== TP53BP1 – Tumor protein p53 binding protein 1, Sus scrofa ==

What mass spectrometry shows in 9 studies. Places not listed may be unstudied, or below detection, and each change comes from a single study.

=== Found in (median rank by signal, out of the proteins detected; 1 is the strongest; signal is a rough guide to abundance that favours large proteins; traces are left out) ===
• granulosa cells [no. 1300 of 3100 (1 study)]
• endometrium [no. 1800 of 5100 (1 study)]
• heart left ventricle [no. 1600 of 3500 (1 study)]
• pancreatic ductal organoids [no. 2500 of 8300 (1 study)]
• anterior pituitary cells [no. 2600 of 6400 (1 study)]
• ileum [no. 1900 of 3300 (1 study)]
• cerebral cortex [no. 2900 of 4600 (1 study)]
• lung [no. 3500 of 6100 (1 study)]
• pancreas [no. 3700 of 6000 (1 study)]